Gstt1 Glutathione S-transferase theta-1 in Mus musculus

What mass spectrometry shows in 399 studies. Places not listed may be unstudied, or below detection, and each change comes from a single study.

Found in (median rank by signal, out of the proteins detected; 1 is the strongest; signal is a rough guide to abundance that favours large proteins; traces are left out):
- reprogrammed hepatocytes — #81 of 3800 (1 study)
- liver — #340 of 4500 (97 studies, middle half 230 to 510)
- type II pneumocytes — #230 of 1600 (1 study)
- Y1 cells — #400 of 3400 (1 study)
- lung — #580 of 5400 (20 studies, middle half 520 to 1100)
- epididymal white adipose tissue — #560 of 4800 (5 studies, 160 to 1400)
- glomeruli — #810 of 9700 (1 study)
- subcutaneous white adipose tissue — #650 of 6100 (3 studies, 590 to 670)
- pancreas — #790 of 7000 (3 studies, 600 to 1700)
- spinal cord stem cell cultures — #660 of 4900 (1 study)
- gonadal adipose tissue — #760 of 6400 (1 study)
- kidney tubules — #740 of 6100 (2 studies, 650 to 840)
- gastric epithelial cells — #650 of 4400 (1 study)
- kidney — #700 of 4800 (28 studies, middle half 450 to 820)
- subcutaneous adipose tissue — #800 of 6200 (2 studies, 340 to 1300)
- large intestine — #870 of 7300 (1 study)
- stomach — #920 of 7700 (3 studies, 680 to 1800)
- kidney cortex — #450 of 1700 (1 study)
- cecum — #740 of 4200 (1 study)
- adipose tissue — #910 of 6500 (1 study)
- alveolar type 2 cells — #710 of 3700 (1 study)
- tendon — #700 of 3600 (1 study)
- spinal cord — #870 of 5400 (2 studies, 560 to 1200)
- peripheral nerve — #670 of 2900 (1 study)
- proximal colon — #970 of 5900 (1 study)
- distal colon — #980 of 6000 (1 study)
- kidney (Mus musculus with Mouse kidney parvovirus) — #580 of 2100 (1 study)
- primary hepatocytes — #920 of 4900 (2 studies, 470 to 1400)
- small intestine — #1100 of 6900 (1 study)
- aorta — #790 of 3600 (5 studies, 380 to 1200)
- ovary — #1100 of 6900 (2 studies, 850 to 1400)
- thoracic aorta — #1200 of 7900 (1 study)
- intestine — #1100 of 6000 (4 studies, 700 to 4300)
- colon (Mus musculus with Citrobacter rodentium) — #940 of 4700 (1 study)
- spleen — #1200 of 7500 (9 studies, middle half 1000 to 1400)
- Paneth cells — #940 of 4600 (1 study)
- hepatocytes — #1000 of 5300 (4 studies, 160 to 1700)
- Paneth cells (Mus musculus with Salmonella enterica) — #970 of 4600 (1 study)
- γδT17 cells — #1200 of 6100 (1 study)
- small mesenteric artery — #500 of 1100 (1 study)
- pancreatic islets — #1200 of 5700 (6 studies, 570 to 2400)
- urine — #730 of 2000 (1 study)
- astrocytes — #1300 of 6200 (1 study)
- right atrium — #1300 of 5500 (2 studies, 1100 to 1400)
- visceral adipose tissue — #1400 of 6300 (2 studies, 620 to 2100)
- reticulocytes — #790 of 2000 (1 study)
- aortic arch — #800 of 1900 (2 studies, 620 to 990)
- muscle-tendon junction — #1100 of 3400 (1 study)
- left atrium — #1400 of 5300 (2 studies, 1300 to 1400)
- colon — #1200 of 3700 (10 studies, middle half 1100 to 1400)
- glomerulus — #1300 of 4200 (5 studies, 660 to 3600)
- ileum — #1200 of 3800 (2 studies, 1100 to 1400)
- neural retina — #1600 of 6200 (2 studies, 950 to 2200)
- intestinal crypts — #1300 of 4100 (1 study)
- retina — #1400 of 4500 (12 studies, middle half 1200 to 1500)
- middle cerebral artery — #680 of 1100 (1 study)
- brown adipose tissue — #1400 of 4700 (8 studies, middle half 1400 to 1700)
- podocytes — #1300 of 3500 (1 study)
- quadriceps muscle — #1400 of 4200 (2 studies, 700 to 2200)
- kidney glomerulus — #2100 of 8800 (1 study)
- tibialis anterior muscle — #1000 of 1900 (2 studies, 950 to 1100)
- forebrain — #2000 of 7600 (1 study)
- gonadal white adipocytes — #2100 of 7600 (1 study)
- synovial fluid — #1100 of 2000 (1 study)
- forepaw — #1000 of 1800 (1 study)
- lung tumor — #1700 of 5000 (2 studies, 780 to 2700)
- superior mesenteric artery — #1200 of 2400 (1 study)
- sciatic nerve — #2000 of 6400 (5 studies, 860 to 2100)
- colon epithelial cells — #1900 of 5800 (4 studies, 1400 to 2700)
- mesangial cells — #1500 of 3500 (1 study)
- muscle — #1500 of 3500 (2 studies, 780 to 2300)
- cortical thymic epithelial cells — #1400 of 2900 (1 study)
- diaphragm — #2100 of 6100 (1 study)
- right ventricle — #1900 of 4900 (3 studies, 1800 to 2000)
- hypothalamus — #2100 of 6300 (5 studies, 1200 to 3300)
- rectus femoris muscle — #1400 of 2700 (1 study)
- soleus muscle — #1800 of 4500 (6 studies, 1300 to 2600)
- dorsal root ganglion — #2500 of 7900 (3 studies, 2300 to 3000)
- liver sinusoidal endothelial cells — #2200 of 6500 (1 study)
- left ventricle — #2000 of 4800 (5 studies, 1700 to 2400)
- cerebrospinal fluid — #1300 of 2000 (2 studies, 1100 to 1400)
- intestinal organoids — #1900 of 4600 (3 studies, 1500 to 2000)
- TtT/GF cells — #1300 of 2000 (1 study)
- gastrocnemius muscle — #1800 of 3800 (4 studies, 910 to 2300)
- heart — #2000 of 4400 (23 studies, middle half 1500 to 2500)
- mammary xenograft tumor (Homo sapiens with Mus musculus) — #2700 of 8100 (1 study)
- bone marrow — #2600 of 7600 (2 studies, 2300 to 2900)
- nucleus accumbens — #2200 of 5400 (1 study)
- aortic root — #1500 of 2400 (1 study)
- brain endothelial cells — #2100 of 4900 (4 studies, 1700 to 2900)
- osteoclasts — #1800 of 3400 (1 study)
- AML12 cells — #2300 of 5800 (2 studies, 1100 to 3500)
- cerebral cortex — #2600 of 6700 (4 studies, 1600 to 3600)
- testis — #2600 of 6600 (6 studies, 1300 to 4600)
- intestinal epithelial cells — #2700 of 7300 (1 study)
- submandibular gland — #2000 of 3900 (1 study)
- sublingual gland — #2000 of 3900 (1 study)
- Ba/F3 cells — #2500 of 5700 (1 study)
- circle of Willis — #2100 of 4000 (1 study)
- cortical astrocytes — #2700 of 6500 (1 study)
- skeletal muscle — #2000 of 3500 (8 studies, middle half 1500 to 2600)
- heart left ventricle — #2400 of 5000 (3 studies, 2400 to 3200)
- cerebellum — #2600 of 5700 (6 studies, 950 to 3900)
- pancreatic cancer organoids — #2500 of 5100 (1 study)
- lymph node fibroblastic reticular cells — #1800 of 2800 (1 study)
- cortex — #2900 of 6700 (1 study)
- MH22a cells — #2900 of 6300 (1 study)
- brain — #2800 of 6000 (26 studies, middle half 2300 to 3700)
- small intestine epithelium — #2600 of 4900 (1 study)
- hippocampus — #2600 of 4800 (11 studies, middle half 2500 to 3200)
- lung fibroblasts — #3300 of 7100 (1 study)
- jejunum — #2900 of 5400 (3 studies, 800 to 3800)
- calvarial osteoblasts — #2800 of 4800 (1 study)
- glomerular endothelial cells — #2500 of 4000 (1 study)
- spinal cord neural stem cells — #3000 of 5400 (1 study)
- neural stem cells — #2600 of 4000 (1 study)
- pancreatic epithelial cells — #3000 of 5400 (1 study)
- cardiomyocytes — #3100 of 5800 (2 studies, 3000 to 3200)
- thymus — #3600 of 7900 (2 studies, 3000 to 4300)
- LM3 cells — #3100 of 5800 (1 study)
- thalamus — #3900 of 8800 (1 study)
- paw skin — #3500 of 6900 (2 studies, 3200 to 3700)
- E0771 cells — #3300 of 6000 (1 study)
- microglia — #4000 of 8300 (2 studies, 3900 to 4100)
- prefrontal cortex — #3500 of 6400 (1 study)
- colon epithelium (Mus musculus with Citrobacter rodentium) — #3600 of 6300 (1 study)
- MIN6 cells — #3400 of 5600 (2 studies, 1700 to 5100)
- round spermatids — #3400 of 5200 (1 study)
- lymph node T cells — #3900 of 7000 (1 study)
- blood myeloid cells — #3800 of 6000 (1 study)
- Hepa 1-6 cells — #4400 of 7800 (1 study)
- striatum — #4300 of 7200 (2 studies, 3600 to 5100)
- embryonic fibroblasts — #4600 of 7600 (4 studies, 2900 to 4700)
- CD8+ T cells — #4300 of 6700 (1 study)
- neuroblastoma tumor — #4800 of 8200 (2 studies, 4200 to 5400)
- N9 microglia — #4400 of 6300 (1 study)
- spinal cord macrophages — #5100 of 8400 (1 study)

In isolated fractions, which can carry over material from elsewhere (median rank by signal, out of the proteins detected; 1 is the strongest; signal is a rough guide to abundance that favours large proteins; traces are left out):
- liver, nuclear extract — #45 of 6500 (1 study)
- liver, cytoplasm — #150 of 6600 (1 study)
- kidney, nuclear extract — #160 of 7200 (1 study)
- lung, nuclear extract — #240 of 7400 (1 study)
- reprogrammed hepatocytes, culture medium — #210 of 1700 (1 study)
- lung, extracellular vesicles — #320 of 3600 (1 study)
- liver, membranes — #320 of 3500 (1 study)
- small intestine, extracellular vesicles — #190 of 900 (1 study)
- liver, post-nuclear supernatant — #500 of 3800 (1 study)
- blood plasma, extracellular vesicles — #330 of 1500 (1 study)
- lung, soluble fraction — #370 of 1900 (1 study)
- liver, extracellular vesicles — #330 of 1400 (1 study)
- liver, mitochondria — #760 of 2700 (1 study)
- primary hepatocytes, culture medium — #790 of 2900 (1 study)
- inferior colliculus, synaptosome-enriched P2 fraction — #1100 of 4700 (1 study)
- gonadal white adipocytes, culture medium — #1900 of 6900 (1 study)

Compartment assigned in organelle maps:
- cytosol — kidney, liver
- cytoplasm — liver

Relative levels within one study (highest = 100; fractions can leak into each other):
- right atrium 100, left atrium 89, right ventricle 37, left ventricle 23
- podocytes 100, mesangial cells 89, glomerular endothelial cells 32
- liver 100, kidney 44, brain 28
- kidney 100, lung 19
- tendon 100, skeletal muscle 43, muscle-tendon junction 41
- cerebellum 100, cerebral cortex 48, hippocampus 36
- liver 100, kidney 34, brain 13
- kidney 100, lung 98, subcutaneous white adipose tissue 94, gonadal adipose tissue 81, down to skeletal muscle 12
- sciatic nerve 100, dorsal root ganglion 72, dorsal spinal cord 39, paw skin 31

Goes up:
- splenic CD23+ B cells from mice, purified and stimulated in vitro | TLR9 ligand added vs none, in wild-type B cells stimulated with anti-IgM and anti-CD40 | 4.3x (n=4)
- splenic CD23+ B cells from mice, purified and stimulated in vitro | TLR9 ligand added vs none, in Rock1 knockout B cells stimulated with anti-IgM and anti-CD40 | 3.6x (n=4)
- cultured Kras-driven mouse cancer cells (PMXS vector control line) | 24 h starvation vs untreated | 1.5x (n=3)
- primary CD4+ T cells from mice transduced with a Foxk1 vector vs primary CD4+ T cells from mice transduced with an empty vector | FOXK1 overexpression vs empty vector, non-stimulated | 2x (n=4)
- primary CD4+ T cells from mice transduced with a Foxk1 vector vs primary CD4+ T cells from mice transduced with an empty vector | FOXK1 overexpression vs empty vector, both activated with CD3/CD28 for 24 h | 2.9x (n=4)
- primary CD4+ T cells from mice transduced with a Foxk1 vector vs primary CD4+ T cells from mice transduced with an empty vector | FOXK1 overexpression vs empty vector, both activated with CD3/CD28 for 48 h | 2.9x (n=4)
- primary CD4+ T cells from mice transduced with an empty vector | CD3/CD28 activation for 24 h vs non-stimulated, empty vector | 2.8x (n=4)
- primary CD4+ T cells from mice transduced with an empty vector | CD3/CD28 activation for 48 h vs non-stimulated, empty vector | 3.9x (n=4)
- cerebellar synaptosomes of postnatal day 14 mice | Cstb knockout vs wild type | 1.6x (n=5)
- EpCAM+ colonic epithelial cells sorted from distal colon of C57BL/6 mice | C. rodentium-attached vs non-attached cells, CRM12 infection at 6 dpi | 1.4x (n=3)
- mouse embryonic stem cells (E14TG2a) differentiated towards epiblast-like cells | 72 h of epiblast-like cell induction vs untreated | 2.2x (n=4)
- gastrocnemius muscle of adult male mice | COX10 knockout vs wild type | quantified only in COX10 knockout (n=3)
- mini-gut organoids grown from mouse Lgr5+ intestinal stem cells in Matrigel | differentiated enterocyte-like state (Wnt inhibition with IWP-2) vs crypt-like state (Wnt stimulation with CHIR99021) | 4.6x (n=3)
- mini-gut organoids grown in Matrigel from mouse Lgr5+ intestinal stem cells | differentiated (Wnt inhibition, IWP-2) vs crypt-like (Wnt stimulation, CHIR99021) | 4.7x (n=3)
- kidney of C57BL/6J mice | 4 weeks vs 1 week of age | 5.5x (n=10)
- liver of male C57BL/6 mice | NPLC0393 vs no NPLC0393, both with CCl4 | 1.3x (n=3)
- liver of C57BL/6J mice | 4 weeks vs 1 week of age | 2.3x (n=10)
- distant normal liver tissue of mice with hepatocellular carcinoma | HCC recurrence vs no recurrence | 2.1x (n=7)
- quiescent primary lung fibroblasts from mice, grown to confluence in culture | 450 mOsm/l medium vs 350 mOsm/l control, both at 37 °C | 1.4x (n=2)
- quiescent primary lung fibroblasts from mice, grown to confluence in culture | 32 °C vs 37 °C, both in 350 mOsm/l medium | 1.8x (n=2)
- mouse MH22a hepatoma cells | tirapazamine-resistant subline (kept in 5 µM tirapazamine) vs parental line | 1.6x (n=3)
- MutuDC dendritic cell line from mouse | CpG vs mock | quantified only in CpG (n=3)
- pancreatic islets of female mice | beta-cell Vps41 knockout vs floxed control | 1.5x (n=3)
- preosteoclasts derived from mouse bone marrow cells cultured with M-CSF | RANKL vs no RANKL, both with M-CSF and arginine | 4.2x (n=4)
- retina of mice | Ddx41 KI/KI knock-in vs wild type | 1.6x (n=3)
- sciatic nerve of C57BL/6J mice | 14-week-old vs 4-week-old females | 2x (n=3)
- back skin of mice | old vs young | 1.5x (n=4)
- spleen of C57BL/6J mice | 4 weeks vs 1 week of age | 3.4x (n=10)
- spleen of C57BL/6J mice | 8 weeks vs 4 weeks of age | 1.5x (n=10)
- murine T cells | hypoxia vs normoxia, wild type | 3.2x (n=4)

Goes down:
- aorta of Ldlr-deficient mice | high-fat diet vs regular chow diet, 6 months | 2x (n=4)
- decellularized extracellular matrix of colon from mice | DSS colitis day 10 vs healthy | 2.2x (n=5)
- decellularized extracellular matrix of colon from mice | DSS colitis day 80 vs healthy | 1.8x (n=5)
- EpCAM+ colonic epithelial cells sorted from distal colon of C57BL/6 mice | wild-type C. rodentium-attached cells (6 dpi) vs uninfected | 3.2x (n=3)
- EpCAM+ colonic epithelial cells sorted from distal colon of C57BL/6 mice | CRM12 C. rodentium-attached cells (6 dpi) vs uninfected | 2.6x (n=3)
- duodenum of adult MCPT5Cre x ST2f/f mast cell ST2 conditional knockout mice | Hpb infection (day 14) vs naive, in mast cell ST2 cKO mice | 1.6x (n=4)
- mouse embryonic fibroblasts and early iPSC colonies during reprogramming with Yamanaka factors | CYLD-deficient vs wild-type, day 4 of reprogramming | 6.2x (n=3)
- immortalized mouse embryonic fibroblasts | Clpp knockout vs control, both with non-targeting siRNA | quantified only in control (n=3)
- immortalized mouse embryonic fibroblasts | Lonp1 siRNA knockdown (48 h) vs non-targeting siRNA | quantified only in control (n=3)
- immortalized mouse embryonic fibroblasts | Clpp knockout plus Lonp1 knockdown vs control | quantified only in control (n=3)
- heart of young mice | cardiac-specific Cox10 knockout vs wild type | 1.6x (n=5)
- intestinal epithelial cells isolated from the colon of mice | wild-type Citrobacter rodentium infection vs uninfected | 2.5x (n=2)
- Lin-negative leukemia stem cells sorted from spleens of leukemic mice | Slc6a6 (TauT) knockout vs wild type | 4.6x (n=5)
- liver of C57BL/6N-background mice | Apc/Smad4 intestinal cancer cachexia vs wild-type littermates, females | 1.6x (n=2)
- liver of C57BL/6N-background mice | Apc/Smad4 intestinal cancer cachexia vs wild-type littermates, males | 1.4x (n=2)
- liver of BALB/c nude mice | SEKI melanoma xenograft cachexia vs tumour-free controls, females | 1.6x (n=2)
- liver of BALB/c nude mice | SEKI melanoma xenograft cachexia vs tumour-free controls, males | 1.3x (n=2)
- liver of mice | CDAHFD vs regular chow | 1.6x (n=6)
- liver of male C57BL/6 mice | CCl4 vs olive oil control | 1.4x (n=3)
- liver of LAP-tTA/tetO-MYC mice | MYC-driven hepatocellular carcinoma (MYC on) vs normal liver (MYC off) | 5.7x (n=9)
- livers of adult female mice after 24 h fasting | hepatocyte Tsc1 knockout with RagA GTP vs wild type | 1.9x (n=4)
- liver of mice | liver-specific Lonp1 knockout vs wild type | 2.3x (n=3)
- liver of mice | long-acting glucagon analogue vs vehicle, chow diet | 1.7x (n=4)
- mouse MBEC4 brain microvascular endothelial cells | low arginine vs normal arginine medium, both with DMSO | 1.7x (n=3)
- mouse MBEC4 brain microvascular endothelial cells | low arginine vs normal arginine medium, both with GCN2iB | 1.7x (n=3)
- sorted blood reticulocytes of mice | Maea conditional knockout (Vav1-Cre) vs wild type | 1.6x (n=2)
- subcutaneous white adipose tissue of male C57BL/6J mice | cold (5 °C) vs thermoneutral (30 °C), 3 weeks | 1.8x (n=5)
- visceral white adipose tissue of adult male C57BL/6 mice | high-fat diet vs control diet | 2.8x (n=6)
- visceral white adipose tissue of adult male C57BL/6 mice | high-fat diet in low responders vs control diet | 2x (n=6)

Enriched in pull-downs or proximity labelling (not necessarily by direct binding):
- streptavidin pull-downs from mouse cells expressing ectromelia virus C15 protein constructs | C15-TurboID proximity labeling vs 802-TurboID control | 2.5x (n=5)
- anti-GR chromatin pull-downs from liver of mice on a high-fat diet vs anti-IgG chromatin pull-downs from liver of mice on a high-fat diet | GR ChIP vs IgG ChIP, high-fat diet | 4.3x (n=3)

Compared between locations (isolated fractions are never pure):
- Mus musculus | distal vs proximal colon epithelium | 1.5x higher (n=4)
- Mus musculus | dorsal spinal cord vs dorsal root ganglia | 1.8x lower (n=6)
- Mus musculus | kidney vs brain | 1.6x higher (n=2)
- Mus musculus | kidney vs brain | 2.6x higher (n=2)
- Mus musculus nuclear extract | kidney vs liver, ZT4 | 2.7x lower (n=3)
- Mus musculus nuclear extract | kidney vs liver, ZT7 | 2.5x lower (n=3)
- Mus musculus nuclear extract | kidney vs liver, ZT10 | 4x lower (n=3)
- heart tissue of mice | left atrium vs left ventricle | 3.6x higher (n=3)
- hepatocytes sorted by CD73 and E-cadherin from mouse liver | lobule layer 8 vs lobule layer 1 | 1.5x lower (n=5)
- Mus musculus | liver vs brain | 3.6x higher (n=2)
- Mus musculus | liver vs brain | 7.7x higher (n=2)
- Mus musculus | lung vs kidney | 6x lower (n=3)
- Mus musculus membranes | lung vs liver | 5.1x lower (n=3)
- Mus musculus nuclear extract | lung vs liver, ZT7 | 3.8x lower (n=3)
- Mus musculus nuclear extract | lung vs liver, ZT10 | 7.6x lower (n=3)
- Mus musculus | mesangial cells vs endothelial cells | 2.8x higher (n=5)
- Mus musculus | podocytes vs endothelial cells | 3.1x higher (n=5)
- heart tissue of mice | right atrium vs right ventricle | 2.7x higher (n=3)
- soleus muscle of mice, dissected into parts | tendon vs central muscle | 2.3x higher (n=4)
- soleus muscle of mice, dissected into parts | tendon vs muscle-tendon junction | 2.3x higher (n=4)